# PA3031, Lipoprotein YgdI/YgdR-like SH3-like domain-containing protein in Pseudomonas aeruginosa [G3XCW5]

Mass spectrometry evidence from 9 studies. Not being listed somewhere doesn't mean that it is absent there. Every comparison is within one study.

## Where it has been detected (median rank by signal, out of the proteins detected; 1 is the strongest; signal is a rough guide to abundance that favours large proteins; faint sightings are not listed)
• cultured cells: #450 of 3100 (8 studies, middle half 310 to 710)
• cultured cells (Pseudomonas aeruginosa with Pseudomonas phage phiKZ): #1000 of 3300 (1 study)
• intracellular in epithelial cells (Pseudomonas aeruginosa with Homo sapiens): #1300 of 4200 (1 study)

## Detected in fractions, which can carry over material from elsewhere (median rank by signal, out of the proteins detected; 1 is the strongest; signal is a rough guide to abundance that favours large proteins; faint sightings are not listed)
• cultured cells, extracellular vesicles: #170 of 1200 (1 study)

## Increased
• Pseudomonas aeruginosa clinical isolate LESB58 grown in cation-adjusted Mueller-Hinton broth; carbenicillin (4 h) vs untreated 4 h control: 4.5× (n=4)